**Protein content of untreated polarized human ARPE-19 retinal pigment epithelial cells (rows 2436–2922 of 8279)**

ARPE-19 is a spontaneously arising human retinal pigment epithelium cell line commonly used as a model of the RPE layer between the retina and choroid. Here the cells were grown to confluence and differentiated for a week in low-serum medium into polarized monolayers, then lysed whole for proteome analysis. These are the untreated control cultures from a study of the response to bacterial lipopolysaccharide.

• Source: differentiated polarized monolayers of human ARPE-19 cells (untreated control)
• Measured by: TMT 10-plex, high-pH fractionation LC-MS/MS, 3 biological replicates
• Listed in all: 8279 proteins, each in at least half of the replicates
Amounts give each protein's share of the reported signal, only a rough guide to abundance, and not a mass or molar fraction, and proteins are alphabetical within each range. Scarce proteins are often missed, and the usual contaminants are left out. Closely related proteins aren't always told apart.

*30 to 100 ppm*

| gene | accession |
| --- | --- |
| ABHD10 | Q9NUJ1 |
| ABI1 | Q8IZP0 |
| ACAA1 | P09110 |
| ACADSB | P45954 |
| ACP2 | P11117 |
| ACSS2 | Q9NR19 |
| ACTR10 | Q9NZ32 |
| ADPRS | Q9NX46 |
| ADSS2 | P30520 |
| AGA | P20933 |
| AGK | Q53H12 |
| AHDC1 | Q5TGY3 |
| AIDA | Q96BJ3 |
| ALKBH5 | Q6P6C2 |
| ANAPC1 | Q9H1A4 |
| ANKRD17 | O75179 |
| ANP32E | Q9BTT0 |
| ANTXR1 | Q9H6X2 |
| ANTXR2 | P58335 |
| AP3M1 | Q9Y2T2 |
| APOL2 | J3KQL8 |
| APRT | P07741 |
| ARF5 | P84085 |
| ARFGAP2 | Q8N6H7 |
| ARFGEF2 | Q9Y6D5 |
| ARHGAP12 | Q8IWW6 |
| ARHGEF28 | Q8N1W1 |
| ARIH1 | Q9Y4X5 |
| ARMC8 | Q8IUR7 |
| ARMC9 | Q7Z3E5 |
| ASMTL | O95671 |
| ATG3 | Q9NT62 |
| ATP11A | E9PEJ6 |
| ATP13A3 | Q9H7F0 |
| ATP5ME | P56385 |
| ATP6V1D | Q9Y5K8 |
| ATP6V1G1 | O75348 |
| AXL | P30530 |
| B3GLCT | Q6Y288 |
| BAG5 | Q9UL15 |
| BAIAP2L1 | Q9UHR4 |
| BAX | Q07812 |
| BCR | P11274 |
| BDH2 | Q9BUT1 |
| BICD1 | Q96G01 |
| BLMH | Q13867 |
| BMP1 | P13497 |
| BMP2K | Q9NSY1 |
| BNIP1 | Q12981 |
| BPNT1 | O95861 |
| BRD2 | P25440 |
| BTF3L4 | Q96K17 |
| BYSL | Q13895 |
| C11orf68 | Q9H3H3 |
| CAMSAP1 | Q5T5Y3 |
| CC2D1B | Q5T0F9 |
| CCDC50 | Q8IVM0 |
| CCDC86 | Q9H6F5 |
| CCDC91 | Q7Z6B0 |
| CCDC9B | Q6ZUT6 |
| CCNY | Q8ND76 |
| CCPG1 | Q9ULG6 |
| CDC23 | Q9UJX2 |
| CDC27 | P30260 |
| CDCP1 | Q9H5V8 |
| CDH11 | P55287 |
| CDK1 | A0A087WY43 |
| CDK18 | Q07002 |
| CENPC | Q03188 |
| CENPF | P49454 |
| CERT1 | Q9Y5P4 |
| CETN2 | P41208 |
| CFDP1 | Q9UEE9 |
| CHD8 | Q9HCK8 |
| CHMP1A | Q9HD42 |
| CHMP2B | Q9UQN3 |
| CHMP5 | Q9NZZ3 |
| CHPF | Q8IZ52 |
| CIAPIN1 | Q6FI81 |
| CIC | I3L2J0 |
| CISD2 | Q8N5K1 |
| CLPTM1L | G5E9Z2 |
| CLSTN1 | O94985 |
| CMBL | Q96DG6 |
| CNBP | P62633 |
| CNNM3 | Q8NE01 |
| CNOT10 | Q9H9A5 |
| CNPY2 | Q9Y2B0 |
| COG2 | Q14746 |
| COG6 | Q9Y2V7 |
| COG7 | P83436 |
| COPZ1 | F8VVA7 |
| CORO2A | Q92828 |
| COX5B | P10606 |
| COX6B1 | P14854 |
| COX6C | P09669 |
| COX7A2 | H0UI06 |
| CPQ | Q9Y646 |
| CPS1 | P31327 |
| CRKL | P46109 |
| CSNK1A1 | P48729 |
| CSNK2B | Q5SRQ6 |
| CTBS | Q01459 |
| CTIF | O43310 |
| CTPS1 | P17812 |
| CUTA | O60888 |
| CWC22 | Q9HCG8 |
| CYP2U1 | Q7Z449 |
| CYTH3 | O43739 |
| DAAM1 | Q9Y4D1 |
| DAP3 | P51398 |
| DCAF1 | Q9Y4B6 |
| DDX10 | Q13206 |
| DDX3Y | O15523 |
| DDX47 | Q9H0S4 |
| DDX56 | Q9NY93 |
| DENND2B | P78524 |
| DERA | Q9Y315 |
| DGLUCY | Q7Z3D6 |
| DHRS7 | Q9Y394 |
| DHX16 | O60231 |
| DHX37 | Q8IY37 |
| DHX8 | Q14562 |
| DIS3L2 | Q8IYB7 |
| DNAAF5 | Q86Y56 |
| DNAJC16 | Q9Y2G8 |
| DNMBP | Q6XZF7 |
| DPM1 | H0Y368 |
| DPYSL4 | O14531 |
| DTNA | Q9Y4J8 |
| ECI1 | P42126 |
| EEF1E1 | O43324 |
| EFR3A | Q14156 |
| EIF2B1 | Q14232 |
| EIF2D | P41214 |
| EIF4E | D6RBW1 |
| ELAC2 | Q9BQ52 |
| ELOA | Q14241 |
| EMB | Q6PCB8 |
| EPDR1 | Q9UM22 |
| EPM2AIP1 | Q7L775 |
| ERCC2 | P18074 |
| ERGIC2 | A0A087WU02 |
| EXD2 | Q9NVH0 |
| EXOSC2 | Q13868 |
| EXT2 | Q93063 |
| F5H5P2 | F5H5P2 |
| FAF1 | Q9UNN5 |
| FAM107B | Q9H098 |
| FBN2 | P35556 |
| FCHO2 | Q0JRZ9 |
| FECH | P22830 |
| FKBP2 | P26885 |
| FNBP4 | Q8N3X1 |
| FOXK1 | P85037 |
| FYTTD1 | Q96QD9 |
| FZD6 | O60353 |
| GALK1 | P51570 |
| GAS6 | Q14393 |
| GFRA1 | P56159 |
| GIT2 | Q14161 |
| GJA9-MYCBP | A0A087WV05 |
| GLT8D1 | Q68CQ7 |
| GLYR1 | Q49A26 |
| GNB2 | P62879 |
| GNL2 | Q13823 |
| GOLIM4 | O00461 |
| GOLM1 | Q8NBJ4 |
| GOLM2 | Q6P4E1 |
| GPHN | Q9NQX3 |
| GRB2 | P62993 |
| GRSF1 | Q12849 |
| GTF3C3 | Q9Y5Q9 |
| H3-7 | Q5TEC6 |
| HAGH | Q16775 |
| HCCS | P53701 |
| HDGFL3 | Q9Y3E1 |
| HEG1 | Q9ULI3 |
| HEXIM1 | O94992 |
| HINT2 | Q9BX68 |
| HMGN2 | P05204 |
| HMGN4 | O00479 |
| HOMER3 | Q9NSC5 |
| HSPA13 | P48723 |
| IDH3B | A0A087WZN1 |
| IKBKG | Q9Y6K9 |
| ILKAP | Q9H0C8 |
| IMPA1 | P29218 |
| INTS3 | Q68E01 |
| IPO4 | Q8TEX9 |
| ITCH | Q96J02 |
| ITPR1 | Q14643 |
| IWS1 | Q96ST2 |
| JUND | P17535 |
| KDM3A | Q9Y4C1 |
| KIDINS220 | Q9ULH0 |
| KIF13B | Q9NQT8 |
| KIF1C | O43896 |
| KPNA1 | P52294 |
| KPNA2 | P52292 |
| LARP4 | Q71RC2 |
| LARP4B | Q92615 |
| LARS2 | Q15031 |
| LGMN | Q99538 |
| LIMD1 | Q9UGP4 |
| LLGL1 | Q15334 |
| LSM2 | Q9Y333 |
| LSM4 | V9GZ56 |
| LTN1 | O94822 |
| LYAR | Q9NX58 |
| LYPLA2 | O95372 |
| MAGED1 | Q9Y5V3 |
| MAGT1 | A0A087WU53 |
| MAP2K1 | Q02750 |
| MAP2K3 | P46734 |
| MAP7D3 | Q8IWC1 |
| MAPK14 | Q16539 |
| MBD2 | Q9UBB5 |
| MCTS1 | Q9ULC4 |
| MCU | Q8NE86 |
| ME1 | P48163 |
| MED1 | Q15648 |
| MED16 | Q9Y2X0 |
| MED23 | Q5JWT2 |
| MFGE8 | Q08431 |
| MFN2 | O95140 |
| MMS19 | Q96T76 |
| MORC2 | Q9Y6X9 |
| MORF4L1 | B3KTM8 |
| MPHOSPH8 | Q99549 |
| MPZL1 | O95297 |
| MROH1 | Q8NDA8 |
| MRPL1 | Q9BYD6 |
| MRPL19 | P49406 |
| MRPS31 | Q92665 |
| MRPS35 | P82673 |
| MRTFB | Q9ULH7 |
| MTCH1 | Q9NZJ7 |
| MTMR1 | F8WA39 |
| MTMR6 | Q9Y217 |
| MTR | Q99707 |
| MTX1 | Q13505 |
| MVD | P53602 |
| MXRA8 | Q9BRK3 |
| NAA50 | Q9GZZ1 |
| NAT14 | Q8WUY8 |
| NBN | O60934 |
| NCAPD2 | Q15021 |
| NCK1 | P16333 |
| NDUFA13 | Q9P0J0 |
| NDUFAF2 | Q8N183 |
| NDUFAF4 | Q9P032 |
| NDUFB10 | O96000 |
| NDUFS8 | O00217 |
| NDUFV2 | E7EPT4 |
| NECAP2 | Q9NVZ3 |
| NEDD4L | Q96PU5 |
| NELFE | P18615 |
| NFIC | P08651 |
| NFKB1 | P19838 |
| NHP2L1 | B1AHD1 |
| NIPSNAP2 | O75323 |
| NMD3 | C9JA08 |
| NME3 | Q13232 |
| NOL10 | Q9BSC4 |
| NOL7 | Q9UMY1 |
| NOL9 | Q5SY16 |
| NOP16 | Q9Y3C1 |
| NPEPL1 | Q8NDH3 |
| NRBP1 | Q9UHY1 |
| NT5C2 | P49902 |
| NT5DC1 | Q5TFE4 |
| NUDCD1 | Q96RS6 |
| NUDT5 | A6NFX8 |
| NUMB | P49757 |
| NUP37 | Q8NFH4 |
| NXF1 | Q9UBU9 |
| OBSL1 | O75147 |
| OCLN | Q16625 |
| OPLAH | O14841 |
| OSBPL9 | Q96SU4 |
| P3H2 | Q8IVL5 |
| PAK1IP1 | Q9NWT1 |
| PAK4 | O96013 |
| PANK4 | Q9NVE7 |
| PAXBP1 | Q9Y5B6 |
| PBDC1 | Q9BVG4 |
| PCNP | Q8WW12 |
| PDCD5 | O14737 |
| PDK3 | Q15120 |
| PDLIM3 | Q53GG5 |
| PDP1 | Q9P0J1 |
| PDZD8 | Q8NEN9 |
| PEX14 | O75381 |
| PEX19 | P40855 |
| PFDN6 | O15212 |
| PFN2 | G5E9Q6 |
| PGLS | O95336 |
| PGRMC1 | O00264 |
| PHC2 | Q8IXK0 |
| PHF5A | Q7RTV0 |
| PHF6 | Q8IWS0 |
| PIGS | Q96S52 |
| PIK3C3 | Q8NEB9 |
| PLCG1 | P19174 |
| PLD3 | Q8IV08 |
| PLEKHM2 | Q8IWE5 |
| PLS1 | Q14651 |
| PLXNB1 | O43157 |
| PNKP | Q96T60 |
| PNPO | Q9NVS9 |
| POFUT1 | Q9H488 |
| POGLUT1 | Q8NBL1 |
| POGZ | Q7Z3K3 |
| POLD1 | M0R2B7 |
| POLR1E | Q9GZS1 |
| PPP1CA | P62136 |
| PPP1R12B | O60237 |
| PPP4R3A | Q6IN85 |
| PPP6C | O00743 |
| PRKACB | P22694 |
| PRKCD | Q05655 |
| PRKCI | P41743 |
| PRKRA | O75569 |
| PRPF38B | Q5VTL8 |
| PRPSAP2 | O60256 |
| PSD3 | Q9NYI0 |
| PSMB6 | P28072 |
| PSMD9 | O00233 |
| PTER | Q96BW5 |
| PTGES2 | Q9H7Z7 |
| PTPA | Q15257 |
| PTPN2 | P17706 |
| PTPN9 | P43378 |
| PTPRA | P18433 |
| QDPR | P09417 |
| RAB12 | Q6IQ22 |
| RAB13 | P51153 |
| RAB21 | Q9UL25 |
| RAB22A | Q9UL26 |
| RABGEF1 | Q9UJ41 |
| RARS2 | Q5T160 |
| RBBP5 | Q15291 |
| RBM47 | A0AV96 |
| RBM5 | P52756 |
| RCL1 | Q9Y2P8 |
| RDH10 | Q8IZV5 |
| RDH11 | Q8TC12 |
| RDH14 | Q9HBH5 |
| RELA | Q04206 |
| REXO4 | Q9GZR2 |
| RING1 | Q06587 |
| RMND1 | Q9NWS8 |
| RNF214 | Q8ND24 |
| RPA2 | P15927 |
| RPF2 | Q9H7B2 |
| RPL36 | Q9Y3U8 |
| RPL36AL | Q969Q0 |
| RPLP1 | P05386 |
| RRAGC | Q9HB90 |
| RRP8 | O43159 |
| RRP9 | O43818 |
| SARM1 | Q6SZW1 |
| SCAMP3 | O14828 |
| SEC14L2 | O76054 |
| SEC24A | O95486 |
| SEPHS1 | P49903 |
| SERPINB1 | P30740 |
| SERPINB8 | P50452 |
| SH3GLB2 | B7ZC38 |
| SHROOM3 | Q8TF72 |
| SKIC8 | Q9GZS3 |
| SLC25A10 | Q9UBX3 |
| SLC27A1 | Q6PCB7 |
| SLC2A3 | P11169 |
| SLC44A1 | Q8WWI5 |
| SLC4A2 | P04920 |
| SLU7 | O95391 |
| SMARCD2 | Q92925 |
| SMC5 | Q8IY18 |
| SMC6 | Q96SB8 |
| SMG6 | Q86US8 |
| SMG8 | Q8ND04 |
| SNRPA1 | P09661 |
| SNRPC | P09234 |
| SNRPD3 | P62318 |
| SNX12 | A0A087X0R6 |
| SNX17 | Q15036 |
| SNX27 | Q96L92 |
| SNX33 | Q8WV41 |
| SNX4 | O95219 |
| SOAT1 | P35610 |
| SOX9 | P48436 |
| SPATS2 | Q86XZ4 |
| SPCS1 | Q9Y6A9 |
| SPR | P35270 |
| SQLE | Q14534 |
| SSR3 | Q9UNL2 |
| STAG2 | Q8N3U4 |
| STAT2 | P52630 |
| STEAP3 | Q658P3 |
| STK38 | Q15208 |
| STK4 | Q13043 |
| STRBP | Q96SI9 |
| STRN4 | Q9NRL3 |
| STX7 | O15400 |
| STXBP5 | Q5T5C0 |
| SUCO | Q9UBS9 |
| SUGP1 | Q8IWZ8 |
| SUMF2 | J3KQJ1 |
| SUMO1 | B8ZZN6 |
| SYNJ2 | O15056 |
| TATDN1 | Q6P1N9 |
| TBC1D23 | Q9NUY8 |
| TCF25 | Q9BQ70 |
| TCIRG1 | Q13488 |
| TFIP11 | Q9UBB9 |
| TIMM50 | Q3ZCQ8 |
| TIMP3 | P35625 |
| TIPRL | O75663 |
| TMCO3 | Q6UWJ1 |
| TMED1 | Q13445 |
| TMEM165 | Q9HC07 |
| TMEM63B | Q5T3F8 |
| TMOD2 | Q9NZR1 |
| TMSB4X | P62328 |
| TNIK | Q9UKE5 |
| TNPO3 | Q9Y5L0 |
| TOLLIP | Q9H0E2 |
| TOR1A | O14656 |
| TPD52 | P55327 |
| TRAPPC11 | Q7Z392 |
| TRAPPC3 | O43617 |
| TRAPPC9 | Q96Q05 |
| TSC22D1 | Q15714 |
| TSFM | P43897 |
| TTC17 | Q96AE7 |
| TTC28 | Q96AY4 |
| TUBG1 | P23258 |
| TUBGCP3 | Q96CW5 |
| TUFT1 | Q9NNX1 |
| TXNDC12 | O95881 |
| TXNDC9 | O14530 |
| TXNIP | Q9H3M7 |
| TXNL1 | O43396 |
| UBE2K | P61086 |
| UBE2L3 | P68036 |
| UBE4A | Q14139 |
| UBQLN1 | Q9UMX0 |
| UBR2 | Q8IWV8 |
| UBXN6 | Q9BZV1 |
| UCHL3 | P15374 |
| UMPS | P11172 |
| URB1 | O60287 |
| UROD | P06132 |
| USP34 | Q70CQ2 |
| USP39 | Q53GS9 |
| USP4 | Q13107 |
| VAMP7 | P51809 |
| VPS26B | Q4G0F5 |
| VPS28 | Q9UK41 |
| VPS33A | Q96AX1 |
| VPS33B | Q9H267 |
| VPS36 | Q86VN1 |
| VPS50 | Q96JG6 |
| VPS52 | Q8N1B4 |
| VRK1 | Q99986 |
| VTA1 | Q9NP79 |
| WDFY3 | Q8IZQ1 |
| WDR12 | Q9GZL7 |
| WDR47 | O94967 |
| WDR48 | Q8TAF3 |
| WDR70 | Q9NW82 |
| WDR75 | Q8IWA0 |
| WRNIP1 | Q96S55 |
| WTAP | Q15007 |
| XRCC1 | P18887 |
| ZBTB38 | Q8NAP3 |
| ZC2HC1A | Q96GY0 |
| ZC3H13 | Q5T200 |
| ZFYVE16 | Q7Z3T8 |
| ZHX2 | Q9Y6X8 |
| ZMYM2 | Q9UBW7 |
| ZNF512B | Q96KM6 |
| ZNF622 | Q969S3 |
| ZNF629 | Q9UEG4 |
| ZW10 | O43264 |